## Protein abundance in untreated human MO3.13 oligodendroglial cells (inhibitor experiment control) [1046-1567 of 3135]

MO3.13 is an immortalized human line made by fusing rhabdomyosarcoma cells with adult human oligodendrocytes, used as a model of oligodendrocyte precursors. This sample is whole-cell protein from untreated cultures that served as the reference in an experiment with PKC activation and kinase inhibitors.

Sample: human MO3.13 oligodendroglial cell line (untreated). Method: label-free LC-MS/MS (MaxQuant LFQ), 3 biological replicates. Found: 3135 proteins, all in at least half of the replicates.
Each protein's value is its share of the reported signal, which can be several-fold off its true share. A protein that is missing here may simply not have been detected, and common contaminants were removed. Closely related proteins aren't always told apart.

PSMB6: 120 ppm; UBE2M: 120 ppm; TUBG1/TUBG2: 120 ppm; OGT: 120 ppm; DNAJC9: 120 ppm; FTO: 120 ppm; TTLL12: 120 ppm; TPP2: 120 ppm.
RAP1GDS1: 120 ppm; NDUFV1: 120 ppm; ARL3: 120 ppm; COTL1: 120 ppm; WDR77: 120 ppm; TMEM33: 120 ppm; CSTB: 120 ppm; RBFOX1: 120 ppm.
ATP5PD: 120 ppm; MKI67: 120 ppm; ACADM: 120 ppm; PIN1: 120 ppm; PRKRA: 120 ppm; LMAN1: 120 ppm; NT5C2: 120 ppm; PYGM: 120 ppm.
DAP3: 120 ppm; FHOD1: 120 ppm; PRXL2A: 120 ppm; CYCS: 120 ppm; EIF1: 120 ppm; GSTM1/GSTM4: 120 ppm; OSTC: 120 ppm; TBL1XR1: 120 ppm.
LRRC40: 120 ppm; PPP1CB: 120 ppm; CBFB: 120 ppm; DNAJB11: 120 ppm; CDC42: 110 ppm; DDX47: 110 ppm; EDC3: 110 ppm; NDUFA9: 110 ppm.
ARMT1: 110 ppm; VPS4A: 110 ppm; EMG1: 110 ppm; USO1: 110 ppm; DBNL: 110 ppm; DLST: 110 ppm; MRTO4: 110 ppm; RNPEP: 110 ppm.
UBE2V2: 110 ppm; ZC3HAV1: 110 ppm; DOCK10: 110 ppm; IGF2BP2: 110 ppm; GDI1: 110 ppm; DHPS: 110 ppm; COPS5: 110 ppm; OCIAD1: 110 ppm.
LAS1L: 110 ppm; FUS: 110 ppm; GFM1: 110 ppm; GAMT: 110 ppm; PLCG1: 110 ppm; SDHB: 110 ppm; IDI1: 110 ppm; BUD31: 110 ppm.
POLR2C: 110 ppm; PDE12: 110 ppm; HSPBP1: 110 ppm; VPS26A: 110 ppm; PRIM2: 110 ppm; POFUT1: 110 ppm; ABCF3: 110 ppm; YKT6: 110 ppm.
AURKB: 110 ppm; DDX27: 110 ppm; ANXA7: 110 ppm; ALDH1B1: 110 ppm; CDC73: 110 ppm; ZNF326: 110 ppm; PPP1R7: 110 ppm; HECTD1: 110 ppm.
GABARAPL2: 110 ppm; UCHL5: 110 ppm; EHD4: 110 ppm; SF3B5: 110 ppm; ATP5MF: 110 ppm, found in 2 of 3; EML4: 110 ppm; RBM8A: 110 ppm; MAP1LC3B/MAP1LC3B2/MAP1LC3A: 110 ppm.
TEX10: 110 ppm; GAS2L2: 110 ppm; PPP2R5D: 110 ppm; GNAS: 110 ppm; TOMM22: 110 ppm; LAMP2: 110 ppm; ENO3: 110 ppm; ACP1: 110 ppm.
RIC8A: 110 ppm; CSRP2: 110 ppm; PFKL: 110 ppm; LARP1: 110 ppm; ATG4B: 110 ppm; DCTN1: 110 ppm; UFD1: 100 ppm; CACNA2D1: 100 ppm.
TIMM50: 100 ppm; TOMM70: 100 ppm; SCFD1: 100 ppm; SRP54: 100 ppm; LYPLA1: 100 ppm; DHX16: 100 ppm; PPP5C: 100 ppm; PNP: 100 ppm.
SMS: 100 ppm; FXR2: 100 ppm; LIG1: 100 ppm; CRYZ: 100 ppm; SKIC8: 100 ppm; AMPD2: 100 ppm; DHCR24: 100 ppm; PSMF1: 100 ppm.
COL3A1: 100 ppm; RRP1B: 100 ppm; TIPRL: 100 ppm; UBE2V1: 100 ppm; CUL4A: 100 ppm; DIAPH1: 100 ppm; CEBPZ: 100 ppm; PPAT: 100 ppm.
PAFAH1B1: 100 ppm; PSMB4: 100 ppm; PGP: 100 ppm; PRRC1: 100 ppm; CTTN: 100 ppm; MCCC2: 100 ppm; HIBCH: 100 ppm; IGF2: 100 ppm.
TPR: 100 ppm; LAMC1: 100 ppm; PRPS1/PRPS1L1: 100 ppm; CSNK1A1: 100 ppm; GNPDA1: 99 ppm; PMPCA: 99 ppm; AP1M1: 99 ppm; AAMP: 99 ppm.
IDH3A: 99 ppm; CLNS1A: 99 ppm; PRKG1: 99 ppm; TBCB: 99 ppm; PRPSAP2: 99 ppm; STOML2: 99 ppm; GMPPA: 98 ppm; MSH2: 98 ppm.
CSTF1: 98 ppm; LMAN2L: 98 ppm; CAMK2D: 98 ppm; GNB1: 98 ppm; GORASP2: 98 ppm; RCN2: 97 ppm; NAMPT: 97 ppm; OPA1: 97 ppm.
SMYD1: 97 ppm; RPIA: 97 ppm; SAP18: 97 ppm; COPS8: 97 ppm; ITGA6: 96 ppm; RPA3: 96 ppm; AP2A2: 96 ppm; DARS2: 96 ppm.
SMC1A: 95 ppm; PIR: 95 ppm; RAB1B/RAB1C: 95 ppm; LIG3: 95 ppm; SARNP: 95 ppm; CSTF3: 94 ppm; STAT3: 94 ppm; C11orf54: 94 ppm.
KPNA3: 94 ppm; NPM3: 94 ppm; NUDCD1: 94 ppm; PCMT1: 94 ppm; HNRNPH2: 94 ppm; CPSF2: 94 ppm; SMPD4: 94 ppm; NUP160: 94 ppm.
PSMB7: 94 ppm; MRPS23: 94 ppm; MRPL19: 94 ppm; MYDGF: 94 ppm; MAD1L1: 93 ppm; NPLOC4: 93 ppm; TM9SF3: 93 ppm; GGH: 93 ppm.
NIF3L1: 92 ppm; ARF5: 92 ppm; ACO1: 92 ppm; NOL6: 92 ppm; SUMO1: 92 ppm; RPL38: 91 ppm; DYNLRB1/DYNLRB2: 91 ppm; NIFK: 91 ppm.
RTN3: 91 ppm; PPM1F: 91 ppm; VTA1: 91 ppm; RFC2: 91 ppm; AIMP1: 91 ppm; GNS: 90 ppm; RBM24/RBM38: 90 ppm; CTSC: 90 ppm.
TXNL1: 90 ppm; NUP50: 90 ppm; PGAM5: 90 ppm; APEH: 90 ppm; SNTB1: 90 ppm; TATDN1: 89 ppm; NUP210: 89 ppm; MRE11: 89 ppm.
MRPL38: 89 ppm; SRSF10: 89 ppm; PDCD5: 89 ppm; USP15: 89 ppm; KIF22: 88 ppm; MLLT11: 88 ppm; MRPL37: 88 ppm; RPS19: 88 ppm.
LSM3: 88 ppm; RAB14: 88 ppm; RPE: 87 ppm; BAG2: 86 ppm; CNBP: 86 ppm; DHX36: 86 ppm; TOR1AIP1: 86 ppm; ANP32B: 86 ppm.
ADH5: 86 ppm; PSIP1: 86 ppm; SEC23IP: 86 ppm; SNX6: 86 ppm; NXF1: 85 ppm; PEA15: 85 ppm; NUP188: 85 ppm; SCRIB: 85 ppm.
ILVBL: 85 ppm; PMPCB: 85 ppm; PRKAR2A: 84 ppm; NAA10: 84 ppm; ZNF207: 84 ppm; SF3B6: 84 ppm; TBCA: 84 ppm; CAPZA2: 84 ppm.
PAPSS2: 83 ppm; GOLPH3: 83 ppm; SNRNP40: 83 ppm; FDPS: 83 ppm; FSTL1: 83 ppm; LSS: 83 ppm; HK2: 82 ppm; TRRAP: 82 ppm.
PRPF31: 82 ppm; CLPX: 82 ppm; DCTPP1: 82 ppm; STUB1: 82 ppm; ACAA2: 82 ppm; MPRIP: 81 ppm; PSMG2: 81 ppm; HELLS: 81 ppm.
TRMT6: 81 ppm; MOB1A: 81 ppm; NUP133: 81 ppm; MCU: 81 ppm; NLN: 81 ppm; USP11: 81 ppm; TTC4: 81 ppm; SRP72: 81 ppm.
ADRM1: 81 ppm; RPLP2: 81 ppm; ADK: 81 ppm; TTC1: 81 ppm; NOL9: 80 ppm; CFAP20: 80 ppm; MCAM: 80 ppm; POLDIP2: 80 ppm.
NUMA1: 80 ppm; ITGA1: 80 ppm; MRPL15: 80 ppm; DOCK7: 80 ppm; EPB41L2: 79 ppm; PTPN11: 79 ppm; RPL37A: 79 ppm; SH3PXD2B: 79 ppm.
DNAJA3: 79 ppm; SMC3: 79 ppm; MAP2: 79 ppm; NDUFS5: 79 ppm; CRABP2: 79 ppm; HNRNPLL: 79 ppm; SSU72: 79 ppm; NAE1: 79 ppm.
PTPN12: 79 ppm; ECI1: 79 ppm; PBDC1: 78 ppm; SMAP1: 78 ppm; COL4A1: 78 ppm; AAAS: 78 ppm; EEF1E1: 78 ppm; ARRB1: 78 ppm.
OGA: 78 ppm; PSAP: 78 ppm; VAPB: 78 ppm; DHFR: 78 ppm; MRPS9: 78 ppm; SETD3: 77 ppm; COPZ1: 77 ppm; NDUFS2: 77 ppm.
MRPL44: 77 ppm; MTA1: 76 ppm; UBXN1: 76 ppm; NDUFA8: 76 ppm; TSG101: 76 ppm; DHX38: 76 ppm; HEXA: 76 ppm; OGFOD1: 75 ppm.
GALNS: 75 ppm; AQR: 75 ppm; NUDT1: 75 ppm; TRIM16: 75 ppm; CNPY2: 75 ppm; CD276: 75 ppm; ITGB2: 75 ppm; EHMT2: 75 ppm.
DUSP3: 75 ppm; ISOC1: 74 ppm; GGCT: 74 ppm; TES: 74 ppm; PRIM1: 74 ppm; RPL24: 74 ppm; POP1: 74 ppm; RFC4: 74 ppm.
RRP8: 74 ppm; ADSS2: 74 ppm; RBM22: 74 ppm; EXOSC4: 73 ppm; CA3: 73 ppm; CENPV: 73 ppm; MME: 73 ppm; EIF2B2: 73 ppm.
POLR2H: 73 ppm; SPCS3: 73 ppm; DNAAF5: 73 ppm; CD44: 73 ppm; SMU1: 73 ppm; POLR2A: 73 ppm; MRPS22: 72 ppm; ZC3HAV1L: 72 ppm.
GINS4: 72 ppm; MRPL45: 72 ppm; VPS29: 72 ppm; MORF4L1: 72 ppm; WLS: 72 ppm; ALDH2: 71 ppm; INA: 71 ppm; TP53: 71 ppm.
NDRG3: 71 ppm; RAB8A/RAB8B: 71 ppm; CMTR1: 71 ppm; RSU1: 71 ppm; UTP4: 71 ppm; CBR1: 71 ppm; NUP107: 71 ppm; KIF2C: 71 ppm.
NDUFS4: 70 ppm; UBE2G1: 70 ppm; FN1: 70 ppm; MBD3: 70 ppm; CTBP1: 70 ppm; PBRM1: 70 ppm; LARP4: 70 ppm; GTPBP1: 70 ppm.
PGM3: 70 ppm; THOC6: 70 ppm; CXorf49: 70 ppm; RRM2: 70 ppm; DCPS: 70 ppm; HS2ST1: 70 ppm; ZCCHC3: 69 ppm; YAP1: 69 ppm.
USP9X/USP9Y: 69 ppm; ZFR: 69 ppm; MVP: 69 ppm; POLD2: 69 ppm; WDR82: 69 ppm; FAF1: 69 ppm; RPAP3: 69 ppm; GTF2F2: 68 ppm.
ACOT1/ACOT2: 68 ppm; CLASP2: 68 ppm; PLBD1: 68 ppm; PTCD3: 68 ppm; TIGAR: 68 ppm; MAGEA10/MAGEA4: 68 ppm, found in 2 of 3; UBE2E1: 68 ppm; TM9SF2: 68 ppm.
FKBP2: 68 ppm; FNTA: 68 ppm; GPC1: 68 ppm; HM13: 68 ppm; NCOA5: 67 ppm; EIF3J: 67 ppm; MRPL3: 67 ppm; DPYSL4: 67 ppm.
SDCBP: 67 ppm; SLC44A2: 67 ppm; HP1BP3: 67 ppm; KIF4A: 67 ppm; P3H2: 67 ppm; SELENBP1: 67 ppm; KIF2A: 67 ppm; IK: 67 ppm.
SLC25A22: 67 ppm; RAB21: 67 ppm; YWHAH: 67 ppm; MRPL23: 67 ppm; METAP1: 66 ppm; NTPCR: 66 ppm; AKAP8: 66 ppm; AFDN: 66 ppm.
TMTC3: 66 ppm; SDF4: 66 ppm; UTP20: 66 ppm; SNRPF: 66 ppm, found in 2 of 3; WDR18: 66 ppm; SEPHS1: 66 ppm; CSTF2: 66 ppm; DDX56: 66 ppm.
NIT1: 66 ppm; AGK: 66 ppm; FLOT1: 66 ppm; ZNF512: 65 ppm; HRAS: 65 ppm; DDX49: 65 ppm; ARL8B: 65 ppm; CHID1: 65 ppm.
WDR12: 65 ppm; MPG: 65 ppm; UQCRB: 65 ppm; PRMT3: 65 ppm; NTMT1: 65 ppm; EIF4E2: 65 ppm; ISG15: 65 ppm; BCAR1: 65 ppm.
FKBP8: 64 ppm; RASIP1: 64 ppm; SLC25A4: 64 ppm; DST: 64 ppm; SCAF8: 64 ppm; ARF6: 64 ppm; ECHDC1: 64 ppm; BCAS2: 64 ppm.
PHPT1: 64 ppm; SAAL1: 64 ppm; NDUFS8: 64 ppm; SHMT1: 64 ppm; SCARB2: 64 ppm; RAB18: 64 ppm; MAGEA9: 64 ppm; SNW1: 63 ppm.
SFXN3: 63 ppm; POLR1A: 63 ppm; NEDD8: 63 ppm; INF2: 63 ppm; DNAJB4: 63 ppm; GET3: 63 ppm; PIGT: 63 ppm; TBC1D13: 63 ppm.
PFKM: 63 ppm; GINS3: 63 ppm; RBM12B: 63 ppm; LIMA1: 63 ppm; TICAM2/TMED7: 63 ppm; NOSIP: 63 ppm; PTGR1: 63 ppm; IST1: 62 ppm.
PLXNB2: 62 ppm; SEC22B: 62 ppm; PSMG1: 62 ppm; DIPK2A: 62 ppm; ARMC6: 62 ppm; NANS: 62 ppm; QRICH1: 62 ppm; FABP5: 62 ppm.
FOXK1: 62 ppm; MLEC: 62 ppm; NCAM1: 62 ppm; KTN1: 62 ppm; DDAH2: 61 ppm; ZW10: 61 ppm; FTSJ3: 61 ppm; COX6B1: 61 ppm.
FKBP9: 61 ppm; SORD: 61 ppm; COPS4: 61 ppm; DIS3: 61 ppm; ETFB: 61 ppm; UBA3: 61 ppm; UBE3A: 61 ppm; EPHA2: 61 ppm.
PRKD1: 60 ppm; PURB: 60 ppm; RRBP1: 60 ppm; GLOD4: 60 ppm; UNC45A: 60 ppm; ARMCX3: 60 ppm; CBL: 60 ppm; TCAF2: 60 ppm.
MRPL9: 60 ppm; FIP1L1: 60 ppm; DENR: 59 ppm; ARFGAP1: 59 ppm; SLC25A1: 59 ppm; GNL2: 59 ppm; SLC25A10: 59 ppm; GLYR1: 59 ppm.
MYO1B: 59 ppm; MSI2: 59 ppm.